PF3D7_1146200 (Uncharacterized protein) in Plasmodium falciparum

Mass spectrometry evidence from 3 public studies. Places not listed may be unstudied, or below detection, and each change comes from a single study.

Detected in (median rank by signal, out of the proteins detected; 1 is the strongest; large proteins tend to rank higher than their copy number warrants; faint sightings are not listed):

- cultured cells (Plasmodium falciparum with Homo sapiens); #1100 of 2500 (1 study)
- gametocytes; #2300 of 4300 (1 study)

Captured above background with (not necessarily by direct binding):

- rapalog-induced miniTurbo recruitment to PfVAP vs no rapalog — streptavidin pull-downs from Plasmodium falciparum 3D7 blood-stage parasites expressing 2xFKBP-PfVAP and FRB-miniTurbo — 2.1× (n=3)